Sciatic nerve proteome after spared nerve injury versus sham surgery in 12-week-old male mice at 7 days

In the spared nerve injury model, the tibial and common peroneal branches of the sciatic nerve are ligated and cut and the sural branch is left intact. Sciatic nerves from adult male mice were compared one week after this injury or after a sham operation exposing the nerve only. Injury triggers axonal regeneration programmes in neurons and recruits immune cells to the nerve.

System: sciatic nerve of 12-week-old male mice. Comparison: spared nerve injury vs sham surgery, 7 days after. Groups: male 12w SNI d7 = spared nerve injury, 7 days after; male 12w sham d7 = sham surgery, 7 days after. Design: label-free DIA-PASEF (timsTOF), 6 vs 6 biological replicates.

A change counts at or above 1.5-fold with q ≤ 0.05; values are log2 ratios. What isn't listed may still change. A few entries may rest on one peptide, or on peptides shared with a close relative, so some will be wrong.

Of 7223 proteins tested, 53 were higher and 10 lower in “male 12w SNI d7” than in “male 12w sham d7”.

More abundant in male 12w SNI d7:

| Gene | Log2 fold change | q |
| --- | --- | --- |
| Gap43 | +2.0 | 9e-05 |
| S100a9 | +1.8 | 0.04 |
| Stmn2 | +1.6 | 0.004 |
| Chil3 | +1.5 | 0.03 |
| Gfra1 | +1.5 | 0.003 |
| Syngr3 | +1.4 | 0.005 |
| Ngp | +1.4 | 0.04 |
| Vgf | +1.4 | 0.003 |
| Slc5a7 | +1.3 | 0.04 |
| Slc18a3 | +1.2 | 0.03 |
| Rab3c | +1.2 | 0.02 |
| Cacna2d1 | +1.2 | 0.004 |
| Cds1 | +1.1 | 0.04 |
| Abca1 | +1.1 | 0.04 |
| Flrt3 | +1.0 | 0.006 |
| Crym | +1.0 | 0.008 |
| Syp | +1.0 | 0.03 |
| Stmn3 | +0.9 | 0.05 |
| Palm3 | +0.9 | 0.02 |
| Ppef1 | +0.9 | 0.03 |
| Alpl | +0.9 | 0.03 |
| Syngr1 | +0.9 | 0.04 |
| Syt2 | +0.9 | 0.04 |
| Retnlg | +0.9 | 0.05 |
| Itgb8 | +0.9 | 0.005 |
| Ret | +0.9 | 0.004 |
| Plxna4 | +0.9 | 0.02 |
| Slc25a25 | +0.8 | 0.05 |
| Clvs1/Clvs2 | +0.8 | 0.04 |
| Agtpbp1 | +0.8 | 0.03 |
| Srxn1 | +0.8 | 0.04 |
| Npl | +0.7 | 0.03 |
| Ctnna2 | +0.7 | 0.03 |
| Dhrs1 | +0.6 | 0.04 |
| Rtn4 | +0.6 | 0.04 |
| Nrcam | +0.6 | 0.03 |
| Lpcat2 | +0.6 | 0.04 |
| Gpc1 | +0.6 | 0.03 |
| Atp6v0a1 | +0.6 | 0.03 |

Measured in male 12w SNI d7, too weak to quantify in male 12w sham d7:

| Gene | Replicates detected |
| --- | --- |
| Gdpd5 | 5/6 |
| Syt12 | 5/6 |
| Crlf1 | 5/6 |
| Tenm3 | 6/6 |
| Gpr151 | 6/6 |
| Nts | 6/6 |
| Clstn3 | 6/6 |
| Sema4f | 6/6 |
| Gpr158 | 6/6 |
| Sema6a | 6/6 |
| Tnfrsf21 | 5/6 |
| Myo10 | 5/6 |
| Atcay/Bnip2 | 5/6 |
| Cyp4f14/Cyp4f3 | 5/6 |

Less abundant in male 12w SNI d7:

| Gene name | Log2 fold change | q |
| --- | --- | --- |
| Retnla | -2.5 | 0.03 |
| Sqle | -1.4 | 0.04 |
| Sfrp2 | -1.4 | 0.04 |
| Oasl1 | -1.3 | 0.05 |
| Ehmt2 | -1.1 | 0.04 |
| Trim14 | -1.0 | 0.04 |
| Dok2 | -1.0 | 0.01 |
| Ccnk | -0.8 | 0.03 |
| Ifih1 | -0.8 | 0.03 |
| Baiap2l1 | -0.6 | 0.04 |

Regeneration-associated axonal proteins (Gap43, Stmn2, Stmn3) and cholinergic and synaptic vesicle proteins (Slc5a7, Slc18a3, Syp, Syngr3, Syt2) increase, as do the GDNF receptor components Gfra1 and Ret. The neutrophil proteins S100a9, Ngp and Retnlg also rise, pointing to immune cell influx one week after injury.